## Znf710 – Zinc finger protein 710, Mus musculus

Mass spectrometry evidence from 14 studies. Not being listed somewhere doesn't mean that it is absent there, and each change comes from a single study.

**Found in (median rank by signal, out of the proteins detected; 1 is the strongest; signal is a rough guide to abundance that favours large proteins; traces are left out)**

BV-2 cells | rank 3300 of 8100 (1 study)
embryonic stem cells | rank 3300 of 6600 (2 studies, 2400 to 4200)
microglia | rank 3600 of 5200 (1 study)
pluripotent stem cells | rank 4300 of 7000 (1 study)

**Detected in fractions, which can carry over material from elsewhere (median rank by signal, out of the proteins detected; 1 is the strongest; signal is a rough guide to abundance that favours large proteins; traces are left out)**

embryonic stem cells, chromatin | rank 1400 of 6100 (2 studies, 1200 to 1600)
pluripotent stem cells, chromatin | rank 1600 of 5600 (1 study)

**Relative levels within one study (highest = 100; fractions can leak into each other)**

BV-2 cells 100, microglia 14

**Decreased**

48 h of epiblast-like cell induction vs untreated — mouse embryonic stem cells (E14TG2a) differentiated towards epiblast-like cells — quantified only in 0 min (n=4)
epiblast-like cells (48 h differentiation) vs naive embryonic stem cells, both wild type — epiblast-like cells differentiated for 48 h from mouse J1 embryonic stem cells vs naive mouse J1 embryonic stem cells cultured in 2i/LIF — 2.6x (n=3)
LPS (24 h) vs untreated, in wild type cells — immortalized adult-derived mouse microglial (IMG) cells — 1.7x (n=3)

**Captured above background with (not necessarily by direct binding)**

HA-IKZF1 wild-type pull-down vs control cells pull-down — anti-HA pull-downs from mouse B3 pre-B cells — quantified only in IKZF1 wild type (n=3)
Klf2 pull-down vs control pull-down — nuclear extracts of mouse embryonic stem cells incubated with beads — 2.4x (n=2, technical repeats)
Mta2-GFP pull-down vs untagged control pull-down, both after Mbd3 deletion — anti-GFP pull-downs from nuclear extracts of mouse E14 embryonic stem cells — quantified only in Mta2 bait Mbd3 deleted (n=3, technical repeats)

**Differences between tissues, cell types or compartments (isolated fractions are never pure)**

nucleus vs whole cell input — mouse neural stem cells — 2.9x higher (n=4)